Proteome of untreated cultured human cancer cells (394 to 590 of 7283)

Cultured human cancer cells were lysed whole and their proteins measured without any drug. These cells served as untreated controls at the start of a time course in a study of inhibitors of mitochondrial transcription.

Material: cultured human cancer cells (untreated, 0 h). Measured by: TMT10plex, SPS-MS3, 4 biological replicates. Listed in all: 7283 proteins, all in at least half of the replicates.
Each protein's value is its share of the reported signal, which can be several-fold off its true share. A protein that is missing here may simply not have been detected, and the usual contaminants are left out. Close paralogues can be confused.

{"symbol": "NAA15", "amount (%)": 0.045}
{"symbol": "SAFB", "amount (%)": 0.045}
{"symbol": "DEK", "amount (%)": 0.045}
{"symbol": "PPA2", "amount (%)": 0.045}
{"symbol": "NUP50", "amount (%)": 0.045}
{"symbol": "KIF2A", "amount (%)": 0.045}
{"symbol": "RPS19", "amount (%)": 0.045}
{"symbol": "RPL15", "amount (%)": 0.045}
{"symbol": "MAP1B", "amount (%)": 0.044}
{"symbol": "FLNC", "amount (%)": 0.044}
{"symbol": "HNRNPDL", "amount (%)": 0.044}
{"symbol": "AP3B1", "amount (%)": 0.044}
{"symbol": "SDF4", "amount (%)": 0.044}
{"symbol": "SNRPD2", "amount (%)": 0.044}
{"symbol": "CTPS1", "amount (%)": 0.043}
{"symbol": "PPP2R1A", "amount (%)": 0.043}
{"symbol": "HCFC1", "amount (%)": 0.043}
{"symbol": "SUPT5H", "amount (%)": 0.043}
{"symbol": "SNRNP70", "amount (%)": 0.043}
{"symbol": "ATP1A1", "amount (%)": 0.043}
{"symbol": "PLAA", "amount (%)": 0.043}
{"symbol": "LARP1", "amount (%)": 0.043}
{"symbol": "RPS6", "amount (%)": 0.043}
{"symbol": "XRN2", "amount (%)": 0.043}
{"symbol": "WDR1", "amount (%)": 0.043}
{"symbol": "AHCY", "amount (%)": 0.043}
{"symbol": "PDS5B", "amount (%)": 0.043}
{"symbol": "CAPZB", "amount (%)": 0.043}
{"symbol": "UCHL1", "amount (%)": 0.043}
{"symbol": "TOP2B", "amount (%)": 0.043}
{"symbol": "GLUD1", "amount (%)": 0.043}
{"symbol": "HARS1", "amount (%)": 0.042}
{"symbol": "PUM3", "amount (%)": 0.042}
{"symbol": "PSMD2", "amount (%)": 0.042}
{"symbol": "ZFR", "amount (%)": 0.042}
{"symbol": "CAPRIN1", "amount (%)": 0.042}
{"symbol": "NDUFS1", "amount (%)": 0.042}
{"symbol": "CUL4A", "amount (%)": 0.042}
{"symbol": "LIMA1", "amount (%)": 0.042}
{"symbol": "UBAP2L", "amount (%)": 0.042}
{"symbol": "UTP11", "amount (%)": 0.042}
{"symbol": "USO1", "amount (%)": 0.042}
{"symbol": "KPNB1", "amount (%)": 0.042}
{"symbol": "SSRP1", "amount (%)": 0.042}
{"symbol": "RBM10", "amount (%)": 0.042}
{"symbol": "CCAR2", "amount (%)": 0.041}
{"symbol": "RUVBL2", "amount (%)": 0.041}
{"symbol": "MOV10", "amount (%)": 0.041}
{"symbol": "DNAJC7", "amount (%)": 0.041}
{"symbol": "CAD", "amount (%)": 0.041}
{"symbol": "ADNP", "amount (%)": 0.041}
{"symbol": "NUP214", "amount (%)": 0.041}
{"symbol": "FLNB", "amount (%)": 0.041}
{"symbol": "PSMA7", "amount (%)": 0.041}
{"symbol": "SMC3", "amount (%)": 0.041}
{"symbol": "YLPM1", "amount (%)": 0.041}
{"symbol": "HADHB", "amount (%)": 0.04}
{"symbol": "COPB2", "amount (%)": 0.04}
{"symbol": "NARS1", "amount (%)": 0.04}
{"symbol": "NUCB1", "amount (%)": 0.04}
{"symbol": "HNRNPH3", "amount (%)": 0.04}
{"symbol": "GSPT1", "amount (%)": 0.04}
{"symbol": "RPS10-NUDT3", "amount (%)": 0.04}
{"symbol": "SIN3A", "amount (%)": 0.04}
{"symbol": "SEC23IP", "amount (%)": 0.04}
{"symbol": "SF3B3", "amount (%)": 0.04}
{"symbol": "PSMB1", "amount (%)": 0.04}
{"symbol": "CENPF", "amount (%)": 0.04}
{"symbol": "WBP11", "amount (%)": 0.039}
{"symbol": "RAB3GAP1", "amount (%)": 0.039}
{"symbol": "MYBBP1A", "amount (%)": 0.039}
{"symbol": "OLA1", "amount (%)": 0.039}
{"symbol": "TAGLN", "amount (%)": 0.039}
{"symbol": "DCTN2", "amount (%)": 0.039}
{"symbol": "MAT2A", "amount (%)": 0.039}
{"symbol": "RBM39", "amount (%)": 0.039}
{"symbol": "TNKS1BP1", "amount (%)": 0.039}
{"symbol": "PUF60", "amount (%)": 0.039}
{"symbol": "ST13/ST13P5", "amount (%)": 0.039}
{"symbol": "SON", "amount (%)": 0.038}
{"symbol": "NOP53", "amount (%)": 0.038}
{"symbol": "ZNF207", "amount (%)": 0.038}
{"symbol": "SRSF6", "amount (%)": 0.038}
{"symbol": "AP2A1", "amount (%)": 0.038}
{"symbol": "FKBP5", "amount (%)": 0.038}
{"symbol": "PSMC3", "amount (%)": 0.038}
{"symbol": "RBM4B", "amount (%)": 0.038}
{"symbol": "FH", "amount (%)": 0.038}
{"symbol": "LASP1", "amount (%)": 0.037}
{"symbol": "SRSF4", "amount (%)": 0.037}
{"symbol": "RPS6KA3", "amount (%)": 0.037}
{"symbol": "COX5A", "amount (%)": 0.037}
{"symbol": "TSFM", "amount (%)": 0.037}
{"symbol": "COPG1", "amount (%)": 0.037}
{"symbol": "APEX1", "amount (%)": 0.037}
{"symbol": "IARS2", "amount (%)": 0.037}
{"symbol": "ATP5F1C", "amount (%)": 0.037}
{"symbol": "USP5", "amount (%)": 0.037}
{"symbol": "CDK1", "amount (%)": 0.037}
{"symbol": "RPL34", "amount (%)": 0.037}
{"symbol": "MTREX", "amount (%)": 0.037}
{"symbol": "FKBP8", "amount (%)": 0.037}
{"symbol": "GOT1", "amount (%)": 0.037}
{"symbol": "RANGAP1", "amount (%)": 0.037}
{"symbol": "PSMD1", "amount (%)": 0.036}
{"symbol": "TIMM44", "amount (%)": 0.036}
{"symbol": "LUC7L3", "amount (%)": 0.036}
{"symbol": "GOT2", "amount (%)": 0.036}
{"symbol": "MCM2", "amount (%)": 0.036}
{"symbol": "PSMA1", "amount (%)": 0.036}
{"symbol": "EP300", "amount (%)": 0.036}
{"symbol": "FXR1", "amount (%)": 0.036}
{"symbol": "FARSB", "amount (%)": 0.036}
{"symbol": "CS", "amount (%)": 0.036}
{"symbol": "PHB2", "amount (%)": 0.036}
{"symbol": "TCERG1", "amount (%)": 0.036}
{"symbol": "MYH14", "amount (%)": 0.036}
{"symbol": "CORO1C", "amount (%)": 0.036}
{"symbol": "ZYX", "amount (%)": 0.036}
{"symbol": "SAE1", "amount (%)": 0.036}
{"symbol": "TPM4", "amount (%)": 0.036}
{"symbol": "PDS5A", "amount (%)": 0.036}
{"symbol": "ETFB", "amount (%)": 0.036}
{"symbol": "CBX5", "amount (%)": 0.036}
{"symbol": "RBM25", "amount (%)": 0.036}
{"symbol": "PDHB", "amount (%)": 0.036}
{"symbol": "EIF2S3/EIF2S3B", "amount (%)": 0.036}
{"symbol": "HINT1", "amount (%)": 0.036}
{"symbol": "DDX1", "amount (%)": 0.036}
{"symbol": "DIS3", "amount (%)": 0.035}
{"symbol": "SEPTIN9", "amount (%)": 0.035}
{"symbol": "SNW1", "amount (%)": 0.035}
{"symbol": "SET", "amount (%)": 0.035}
{"symbol": "RPS23", "amount (%)": 0.035}
{"symbol": "FKBP10", "amount (%)": 0.035}
{"symbol": "UBE2N", "amount (%)": 0.035}
{"symbol": "EEF1B2", "amount (%)": 0.035}
{"symbol": "MTA1", "amount (%)": 0.035}
{"symbol": "RPS26/RPS26P11", "amount (%)": 0.035}
{"symbol": "LRPAP1", "amount (%)": 0.035}
{"symbol": "PGM3", "amount (%)": 0.035}
{"symbol": "KLC1", "amount (%)": 0.035}
{"symbol": "LTA4H", "amount (%)": 0.035}
{"symbol": "MRPL3", "amount (%)": 0.035}
{"symbol": "SEC31A", "amount (%)": 0.035}
{"symbol": "DDX24", "amount (%)": 0.035}
{"symbol": "PRPF3", "amount (%)": 0.035}
{"symbol": "NAP1L4", "amount (%)": 0.035}
{"symbol": "CTCF", "amount (%)": 0.035}
{"symbol": "EEF1D", "amount (%)": 0.035}
{"symbol": "DPP3", "amount (%)": 0.035}
{"symbol": "HNRNPUL2", "amount (%)": 0.035}
{"symbol": "RBM26", "amount (%)": 0.034}
{"symbol": "SF3A3", "amount (%)": 0.034}
{"symbol": "NOP2", "amount (%)": 0.034}
{"symbol": "IPO5", "amount (%)": 0.034}
{"symbol": "RPS18", "amount (%)": 0.034}
{"symbol": "SRSF1", "amount (%)": 0.034}
{"symbol": "MSH2", "amount (%)": 0.034}
{"symbol": "ATAD2", "amount (%)": 0.034}
{"symbol": "SORD", "amount (%)": 0.034}
{"symbol": "PTBP1", "amount (%)": 0.034}
{"symbol": "PRPF40A", "amount (%)": 0.034}
{"symbol": "SNX2", "amount (%)": 0.034}
{"symbol": "UGGT1", "amount (%)": 0.034}
{"symbol": "PHB1", "amount (%)": 0.034}
{"symbol": "ZNF638", "amount (%)": 0.034}
{"symbol": "MTHFD1L", "amount (%)": 0.034}
{"symbol": "TRIP11", "amount (%)": 0.034}
{"symbol": "NAA10", "amount (%)": 0.034}
{"symbol": "COPS4", "amount (%)": 0.033}
{"symbol": "CTNNBL1", "amount (%)": 0.033}
{"symbol": "GOLGA3", "amount (%)": 0.033}
{"symbol": "TCEB3", "amount (%)": 0.033}
{"symbol": "PHF6", "amount (%)": 0.033}
{"symbol": "IDH1", "amount (%)": 0.033}
{"symbol": "CDC42BPB", "amount (%)": 0.033}
{"symbol": "CHD1", "amount (%)": 0.033}
{"symbol": "PGM2", "amount (%)": 0.033}
{"symbol": "ASNS", "amount (%)": 0.033}
{"symbol": "SGTA", "amount (%)": 0.033}
{"symbol": "MTA2", "amount (%)": 0.033}
{"symbol": "PRDX6", "amount (%)": 0.033}
{"symbol": "ESD", "amount (%)": 0.033}
{"symbol": "IDH3B", "amount (%)": 0.033}
{"symbol": "KHDRBS1", "amount (%)": 0.033}
{"symbol": "S100A13", "amount (%)": 0.033}
{"symbol": "BOD1L1", "amount (%)": 0.033}
{"symbol": "GSS", "amount (%)": 0.033}
{"symbol": "RPL30", "amount (%)": 0.033}
{"symbol": "ACAT2", "amount (%)": 0.033}
{"symbol": "ARIH1", "amount (%)": 0.032}
{"symbol": "RSL1D1", "amount (%)": 0.032}
{"symbol": "MCCC2", "amount (%)": 0.032}
{"symbol": "MRPL47", "amount (%)": 0.032}
{"symbol": "GFPT1", "amount (%)": 0.032}
{"symbol": "PSMC5", "amount (%)": 0.032}